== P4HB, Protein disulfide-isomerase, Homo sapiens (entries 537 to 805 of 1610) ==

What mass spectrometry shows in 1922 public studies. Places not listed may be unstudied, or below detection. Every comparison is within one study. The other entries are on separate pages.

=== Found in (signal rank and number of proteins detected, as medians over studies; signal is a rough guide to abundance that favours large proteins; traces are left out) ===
oral squamous cell carcinoma tissue; no. 62 of 1700 (1 study)
Merkel cell carcinoma xenograft tumor (Homo sapiens with Mus musculus); no. 160 of 11000 (1 study)
ascending colon; no. 72 of 2300 (1 study)
buccal epithelial cells; no. 32 of 440 (1 study)
lymphoblastoid cells; no. 93 of 3600 (2 studies, 80 to 110)
DU145 cells; no. 120 of 6200 (2 studies, 69 to 180)
peripheral blood mononuclear cells; no. 120 of 5900 (5 studies, 32 to 170)
RCC4 cells; no. 120 of 6300 (1 study)
HEL92.1.7 cells; no. 120 of 5800 (1 study)
esophagus; no. 82 of 2800 (6 studies, 44 to 160)
melanoma; no. 140 of 7300 (3 studies, 130 to 380)
HSC-6 cells; no. 90 of 3200 (1 study)
germinal vesicle oocytes; no. 120 of 6000 (1 study)
blood platelets; no. 80 of 2600 (4 studies, 58 to 150)
Huh1 cells; no. 120 of 5900 (2 studies, 85 to 160)
NCI-H838 cells; no. 89 of 3100 (1 study)
HPAC cells; no. 78 of 2400 (3 studies, 51 to 78)
SCC61 cells; no. 92 of 3300 (1 study)
OVSAHO cells; no. 110 of 5000 (1 study)
PANC-1 cells; no. 76 of 2200 (9 studies, middle half 57 to 140)
MO3.13 cells; no. 69 of 1800 (4 studies, 44 to 150)
786-O cells; no. 65 of 1600 (3 studies, 35 to 240)
SK-HEP-1 cells; no. 98 of 3600 (1 study)
proximal colon; no. 64 of 1600 (1 study)
SK-N-BE(2) cells (Homo sapiens with Human alphaherpesvirus 3); no. 120 of 5600 (1 study)
SiHa cells; no. 62 of 1400 (1 study)
PC-3 and PC-3M cells; no. 84 of 2600 (1 study)
LNCaP-abl cells; no. 71 of 1900 (1 study)
NCI-H1975 cells; no. 120 of 5500 (2 studies, 75 to 170)
A673 cells; no. 130 of 5900 (2 studies)
glioblastoma; no. 97 of 3400 (8 studies, middle half 34 to 140)
AsPC-1 cells; no. 100 of 4000 (3 studies, 70 to 140)
JeKo-1 cells; no. 120 of 5500 (1 study)
prostate tumor orthograft (Homo sapiens with Mus musculus); no. 91 of 3000 (1 study)
JHOC-5 cells; no. 140 of 6900 (2 studies)
SH-SY5Y cells; no. 140 of 7100 (16 studies, middle half 110 to 210)
amnion; no. 78 of 2100 (1 study)
UM-UC-3 cells; no. 110 of 4100 (2 studies, 66 to 150)
A1847 cells; no. 110 of 4400 (1 study)
iPSC-derived microglia; no. 120 of 4800 (4 studies, 49 to 180)
intestinal organoids; no. 59 of 1200 (2 studies, 26 to 92)
Hs 766T cells; no. 84 of 2400 (2 studies, 68 to 100)
uterine fluid; no. 85 of 2400 (1 study)
Hs68 cells; no. 59 of 1200 (1 study)
KCNR cells; no. 160 of 8700 (1 study)
T-REx-293 cells; no. 150 of 7100 (2 studies, 140 to 160)
OVCAR-8 cells; no. 140 of 6000 (3 studies, 71 to 200)
HT-1080 cells; no. 130 of 5000 (5 studies, 55 to 540)
CD8+ CAR-T cells; no. 140 of 6400 (1 study)
platelets; no. 100 of 3100 (7 studies, 63 to 420)
cartilage; no. 45 of 620 (1 study)
HCC38 cells; no. 56 of 960 (1 study)
MDA-MB-435 cells; no. 82 of 2000 (1 study)
SK-MEL-147 cells; no. 160 of 8000 (1 study)
adrenal medulla; no. 90 of 2400 (1 study)
MIA PaCa-2 cells; no. 130 of 5100 (13 studies, middle half 120 to 160)
OE33 cells; no. 120 of 4600 (2 studies, 110 to 140)
MUTZ-3 cells; no. 120 of 4200 (1 study)
WaGa cells (Homo sapiens with Merkel cell polyomavirus); no. 120 of 4200 (1 study)
lung; no. 100 of 3100 (11 studies, middle half 40 to 150)
MFM223 and MDA-MB-231 cells; no. 160 of 6900 (1 study)
iPSC-derived cardiomyocytes; no. 130 of 4600 (8 studies, middle half 96 to 230)
induced pluripotent stem cells; no. 160 of 7000 (20 studies, middle half 120 to 260)
pancreatic tumor stroma; no. 83 of 1900 (1 study)
WM-266-4 cells; no. 94 of 2500 (1 study)
ReN-derived astrocytes; no. 92 of 2300 (1 study)
skin organoid epidermis; no. 160 of 7100 (1 study)
3D intestinal model; no. 63 of 1100 (1 study)
HAP1 cells; no. 160 of 7000 (12 studies, middle half 140 to 290)
Ramos cells; no. 130 of 4500 (5 studies, 45 to 390)
HEK293T cells; no. 130 of 4700 (50 studies, middle half 94 to 220)
skin tumor; no. 120 of 3500 (2 studies, 91 to 140)
air-liquid interface bronchial epithelial cultures (Homo sapiens with Rhinovirus C); no. 86 of 1900 (1 study)
epidermis; no. 85 of 1900 (5 studies, 60 to 250)
CD8+ T cell clones; no. 110 of 2800 (1 study)
oral squamous cell carcinoma; no. 140 of 4600 (1 study)
mitral valve; no. 110 of 3000 (1 study)
lymphoma cell lines; no. 190 of 9100 (1 study)
OSU-CLL cells; no. 59 of 840 (1 study)
MCF10A cells; no. 120 of 3400 (11 studies, middle half 82 to 160)
embryonic stem cells; no. 170 of 7100 (6 studies, 98 to 290)
adipose-derived stem cells; no. 110 of 3100 (1 study)
activated CD4+ T cells; no. 120 of 3400 (1 study)
HEK293 cells; no. 150 of 5300 (54 studies, middle half 92 to 230)
white blood cells; no. 95 of 2100 (2 studies, 73 to 120)
NIH:OVCAR-3 cells; no. 150 of 4900 (1 study)
testis; no. 130 of 3900 (2 studies, 78 to 190)
A431/CCKBR cells; no. 130 of 3500 (1 study)
MDA-MB-436 cells; no. 86 of 1600 (1 study)
EGI-1 cells; no. 160 of 5800 (1 study)
upper respiratory tract swabs (Homo sapiens with Severe acute respiratory syndrome coronavirus 2); no. 74 of 1200 (1 study)
HEK293T cells (Homo sapiens with Severe acute respiratory syndrome coronavirus 2); no. 160 of 5200 (1 study)
NLF cells; no. 130 of 3600 (1 study)
urinary bladder; no. 120 of 3100 (2 studies, 42 to 200)
pluripotent stem cell-derived neurons; no. 140 of 4100 (1 study)
jejunal enteroids; no. 180 of 6700 (1 study)
NCI-H292 cells; no. 98 of 2000 (1 study)
subcutaneous adipose tissue; no. 120 of 3100 (4 studies, 58 to 140)
QBI-293 cells; no. 180 of 7000 (1 study)
HEK293 Flp-In cells; no. 200 of 8400 (1 study)
pancreatic ductal adenocarcinoma cells; no. 83 of 1400 (1 study)
UMRC-2 cells; no. 110 of 2400 (1 study)
BLM cells; no. 190 of 7700 (1 study)
skull bone marrow; no. 150 of 4300 (1 study)
HSB-2 cells; no. 130 of 3300 (1 study)
SUIT-2 cells; no. 110 of 2300 (2 studies, 100 to 110)
IGROV1 cells; no. 160 of 5200 (1 study)
sputum; no. 84 of 1400 (4 studies, 65 to 120)
3D intestinal model (Homo sapiens with Entamoeba histolytica); no. 79 of 1200 (1 study)
epithelium overlying fibroblastic foci; no. 110 of 2500 (1 study)
dermal interstitial fluid; no. 81 of 1300 (1 study)
bile duct; no. 120 of 2800 (2 studies, 44 to 190)
prostate; no. 110 of 2500 (5 studies, 49 to 180)
SK-N-BE(2) cells; no. 180 of 6600 (2 studies, 120 to 250)
colon; no. 120 of 2700 (11 studies, middle half 79 to 130)
colon goblet cells; no. 190 of 6800 (1 study)
fibroblastic foci; no. 100 of 2000 (2 studies, 78 to 130)
H9 embryonic stem cells; no. 160 of 4600 (1 study)
neural stem cell spheroids; no. 120 of 2600 (1 study)
neural stem cells; no. 210 of 8400 (2 studies, 180 to 240)
Burkitt lymphoma tumor; no. 160 of 4900 (1 study)
vertebra bone marrow; no. 170 of 5400 (1 study)
endometrium; no. 150 of 4000 (1 study)
glioblastoma tumor; no. 130 of 3100 (1 study)
cerebral thrombus; no. 54 of 530 (1 study)
T-ALL cells; no. 160 of 4800 (2 studies, 63 to 260)
LN-18 cells; no. 110 of 2300 (1 study)
HEL cells; no. 180 of 5500 (1 study)
iPS cells; no. 140 of 3400 (5 studies, 120 to 190)
iris; no. 120 of 2800 (1 study)
K562 cells; no. 180 of 5900 (24 studies, middle half 70 to 290)
A2780 cells; no. 190 of 6100 (4 studies, 44 to 290)
DAOY cells; no. 180 of 5900 (2 studies, 98 to 270)
epidermis of skin equivalent; no. 140 of 3700 (1 study)
carotid atherosclerotic plaque; no. 130 of 3000 (2 studies, 76 to 190)
CCRF-CEM cells; no. 150 of 3600 (1 study)
infrarenal aorta; no. 120 of 2300 (1 study)
NT2 cells; no. 190 of 6100 (2 studies, 170 to 210)
iPSC-derived midbrain progenitor cells; no. 200 of 6700 (1 study)
SK-MEL-239 cells; no. 170 of 4700 (1 study)
H1688 cells; no. 110 of 2200 (1 study)
KARPAS-45 cells; no. 140 of 3400 (1 study)
gingiva; no. 95 of 1400 (1 study)
diffuse intrinsic pontine glioma cells; no. 130 of 2600 (1 study)
breast; no. 120 of 2300 (6 studies, 62 to 220)
A375R cells; no. 190 of 5600 (1 study)
circulating osteoprogenitor cells; no. 140 of 2900 (1 study)
NCM460 cells; no. 94 of 1300 (1 study)
coronary artery; no. 77 of 880 (1 study)
RS4;11 cells; no. 200 of 5800 (1 study)
KM12 cells; no. 190 of 5500 (2 studies, 38 to 350)
medulloblastoma; no. 230 of 7700 (2 studies, 170 to 290)
colon organoids; no. 150 of 3300 (3 studies, 67 to 210)
paraganglioma; no. 150 of 3500 (1 study)
gingival crevicular fluid (Homo sapiens with microbial community); no. 130 of 2500 (1 study)
ALL-SIL cells; no. 150 of 3300 (1 study)
mammary xenograft tumor (Homo sapiens with Mus musculus); no. 240 of 8100 (1 study)
meningioma; no. 86 of 1100 (3 studies, 48 to 130)
C1R cells; no. 120 of 2200 (1 study)
stratum corneum; no. 160 of 3500 (1 study)
RKO cells; no. 190 of 5200 (9 studies, middle half 82 to 300)
mobilized peripheral blood CD34+ cells; no. 240 of 8300 (1 study)
patient-derived glioblastoma cells; no. 170 of 4100 (1 study)
left atrium; no. 200 of 5300 (1 study)
HMEC-1 cells; no. 160 of 3300 (1 study)
microglia; no. 230 of 7200 (1 study)
CD8+ T cells; no. 130 of 2400 (4 studies, 58 to 350)
umbilical cord blood; no. 130 of 2200 (1 study)
muscle-tendon tissue; no. 150 of 3000 (1 study)
thoracic aorta; no. 230 of 6800 (1 study)
tonsil; no. 160 of 3600 (2 studies, 110 to 220)
intrahepatic cholangiocarcinoma cell lines; no. 140 of 2700 (1 study)
right atrium; no. 200 of 5200 (2 studies, 190 to 210)
MOLT-16 cells; no. 160 of 3400 (1 study)
cardiac microtissue; no. 160 of 3300 (1 study)
epithelial cells; no. 150 of 2900 (1 study)
colon submucosa/wall; no. 150 of 3000 (1 study)
SQ20B cells; no. 160 of 3200 (1 study)
iPSC-derived dopaminergic neurons; no. 260 of 8800 (1 study)
intracellular in epithelial cells (Pseudomonas aeruginosa with Homo sapiens); no. 180 of 4200 (1 study)
epiretinal membrane; no. 96 of 1200 (1 study)
HEK293A cells; no. 190 of 4400 (1 study)
cortical neurons; no. 130 of 2200 (1 study)
Jurkat cells; no. 220 of 5600 (19 studies, middle half 160 to 310)
HaCaT cells; no. 130 of 2200 (10 studies, middle half 84 to 170)
colorectal adenoma; no. 210 of 5200 (2 studies, 120 to 290)
MSTO-211H spheroids; no. 55 of 360 (1 study)
olfactory mucosa; no. 170 of 3300 (1 study)
skull; no. 190 of 4200 (2 studies, 47 to 330)
skin; no. 130 of 1900 (16 studies, middle half 110 to 220)
MDA-MB-231-LM2 cells; no. 220 of 5600 (1 study)
thrombus; no. 120 of 1800 (2 studies, 77 to 170)
leukocytes; no. 88 of 880 (1 study)
gingival crevicular fluid; no. 89 of 880 (1 study)
NT2-D1 cells; no. 210 of 4800 (1 study)
memory T cells; no. 220 of 5500 (1 study)
Huh7 xenograft tumor (Homo sapiens with Mus musculus); no. 200 of 4400 (1 study)
SUIT-2.028 cells; no. 130 of 1700 (1 study)
HK-2 cells; no. 210 of 4600 (2 studies, 51 to 370)
uterosacral ligament; no. 91 of 870 (1 study)
cervix; no. 66 of 460 (1 study)
transplanted colon organoids; no. 210 of 4700 (1 study)
H1299 cells; no. 270 of 7300 (3 studies, 110 to 350)
lymph node perfusate; no. 120 of 1500 (1 study)
T cells; no. 200 of 3700 (7 studies, 66 to 400)
CD4+ T cells; no. 170 of 2700 (5 studies, 72 to 210)
H292 cells; no. 130 of 1700 (1 study)
HD-MB03 cells; no. 210 of 4300 (2 studies, 200 to 230)
differentiated SH-SY5Y cells; no. 120 of 1300 (1 study)
BE(2)-C cells; no. 240 of 5400 (2 studies, 220 to 260)
LGG275 astrocytoma cells; no. 240 of 5300 (1 study)
lung alveoli; no. 130 of 1700 (1 study)
medulloblastoma tumor; no. 300 of 8300 (1 study)
ES-2 cells; no. 230 of 4800 (1 study)
SU-DIPGXIII cells; no. 170 of 2600 (1 study)
cardiac organoids; no. 240 of 5200 (2 studies, 210 to 270)
double-positive cells; no. 250 of 5800 (1 study)
nasal secretions; no. 130 of 1400 (1 study)
blastocyst; no. 260 of 5800 (1 study)
LOUCY cells; no. 200 of 3600 (1 study)
kidney tubulointerstitium; no. 280 of 6800 (1 study)
teratoma; no. 200 of 3400 (1 study)
SK-MEL-2 cells; no. 280 of 6600 (1 study)
sonicate fluid; no. 150 of 1900 (2 studies, 71 to 230)
kidney; no. 180 of 2700 (10 studies, middle half 110 to 280)
thymus; no. 190 of 3100 (1 study)
skeletal muscle fibers; no. 160 of 2200 (7 studies, 120 to 240)
saliva (microbial community with Homo sapiens); no. 120 of 1100 (1 study)
iPSC-derived midbrain dopaminergic neurons; no. 290 of 6800 (2 studies, 85 to 500)
left ventricle; no. 250 of 5000 (5 studies, 210 to 370)
vertebral bone marrow; no. 99 of 760 (1 study)
IMR-32 cells; no. 200 of 3200 (1 study)
tear fluid and conjunctival cells; no. 120 of 1100 (1 study)
H460 cells; no. 250 of 4800 (2 studies, 27 to 470)
small airway; no. 180 of 2600 (1 study)
PEER cells; no. 210 of 3400 (1 study)
glomerulus; no. 150 of 1600 (6 studies, 97 to 530)
ChiPS4 cells; no. 220 of 3900 (1 study)
RT-112 cells; no. 180 of 2600 (2 studies, 30 to 340)
regulatory T cells; no. 200 of 3100 (1 study)
maternal-fetal contact region; no. 130 of 1200 (1 study)
saliva; no. 84 of 530 (16 studies, middle half 76 to 140)
SNU-475 cells; no. 120 of 1000 (1 study)
mural thrombus; no. 160 of 1700 (1 study)
KKU-100 cells; no. 42 of 130 (1 study)
thyroid gland; no. 240 of 4000 (3 studies, 72 to 310)
CD3+ T cells; no. 210 of 3100 (1 study)
iPSC-derived neurons; no. 310 of 6800 (6 studies, 180 to 620)
induced regulatory T cells; no. 230 of 3500 (1 study)
kidney organoids; no. 240 of 3800 (2 studies, 220 to 260)
KURAMOCHI cells; no. 280 of 5100 (1 study)
iPSC-derived cortical neurons; no. 290 of 5500 (2 studies, 240 to 340)
neurons; no. 300 of 5800 (1 study)
lymph node; no. 180 of 2000 (1 study)
anus; no. 200 of 2600 (1 study)
outer annulus fibrosus; no. 160 of 1500 (1 study)
chorionic villus; no. 100 of 680 (1 study)
SEM cells; no. 360 of 8100 (1 study)
mature scar; no. 150 of 1400 (1 study)
kidney cortex; no. 230 of 3100 (3 studies, 100 to 310)
NBL-S cells; no. 260 of 3900 (1 study)
thyroid; no. 180 of 1900 (3 studies, 140 to 250)
umbilical artery; no. 94 of 500 (1 study)
aortic valve; no. 260 of 3800 (1 study)
kidney stone; no. 85 of 400 (1 study)
Patu-T cells; no. 220 of 2800 (1 study)
143B cells; no. 290 of 4500 (1 study)
cultured breast cell line; no. 360 of 6900 (1 study)
inner foreskin; no. 100 of 580 (1 study)